**CX3CL1 – Fractalkine, Homo sapiens**

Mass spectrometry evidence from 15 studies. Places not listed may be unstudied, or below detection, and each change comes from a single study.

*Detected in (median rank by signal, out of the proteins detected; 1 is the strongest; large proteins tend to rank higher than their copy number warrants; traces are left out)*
- Huh7 cells: rank 4100 of 9800 (3 studies, 4100 to 5500)
- HepG2 cells: rank 4300 of 7900 (2 studies, 3700 to 4900)

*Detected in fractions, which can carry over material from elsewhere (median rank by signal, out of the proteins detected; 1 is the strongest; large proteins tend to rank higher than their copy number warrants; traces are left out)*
- colorectal cancer organoids, culture medium: rank 430 of 3700 (1 study)

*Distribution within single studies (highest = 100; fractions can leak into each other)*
- NCI-H1975 cells culture medium 100

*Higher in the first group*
- IFN-gamma vs untreated, in concentrated conditioned medium of human bone marrow-derived multipotent stromal cells cultured in serum-free medium: quantified only in IFN-gamma (n=4)
- CHIR99021 plus IFN-gamma vs untreated, in concentrated conditioned medium of human bone marrow-derived multipotent stromal cells cultured in serum-free medium: quantified only in CHIR + IFN-gamma (n=4)
- interferon gamma vs untreated, in cultured human brain endothelial cells: quantified only in Brain IFNγ (n=3)
- ancestral SARS-CoV-2 (3 days) vs UV-inactivated ancestral virus, in human Calu-3 lung adenocarcinoma cells: 2.1x (n=3)
- ancestral SARS-CoV-2 (3 days) vs not infected, in human Calu-3 lung adenocarcinoma cells: 2.1x (n=3)
- alpha variant SARS-CoV-2 (3 days) vs not infected, in human Calu-3 lung adenocarcinoma cells: 1.8x (n=3)
- interferon gamma vs untreated, in cultured human cardiac endothelial cells: quantified only in Cardiac IFNγ (n=3)
- gefitinib-resistant HCC827/GR vs parental HCC827, in human HCC827 lung adenocarcinoma cells: 1.6x (n=3)
- 10 mM FAC vs untreated, in human Huh7 hepatoma cells: 1.8x (n=4)
- 10 mM FAC with copper vs untreated, in human Huh7 hepatoma cells: 1.9x (n=4)
- interferon gamma vs untreated, in cultured human umbilical vein endothelial cells: quantified only in HUVEC IFNγ (n=3)
- interferon gamma vs untreated, in cultured human lung endothelial cells: quantified only in Lung IFNγ (n=3)

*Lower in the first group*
- A. baumannii outer membrane vesicles (100 μg/ml, 3 h) vs PBS, in human A549 lung epithelial cells: 8.7x (n=5)
- CHIR99021 plus IFN-gamma vs IFN-gamma alone, in concentrated conditioned medium of human bone marrow-derived multipotent stromal cells cultured in serum-free medium: 4.3x (n=4)
- acetaminophen vs DMSO vehicle, in human HepG2 hepatoma cells: 1.7x (n=3)
- MERS-CoV infection (24 h) vs mock, in human Huh7 hepatoma cells: 2.4x (n=3)
- 5 uM alpha-amanitin (24 h) vs DMSO control, in secretome (conditioned medium) of human Huh-7 cells: 1.8x (n=2)
- 1000 nM PTN vs untreated, in human iPSC-derived microglia-like cells: 1.7x (n=4)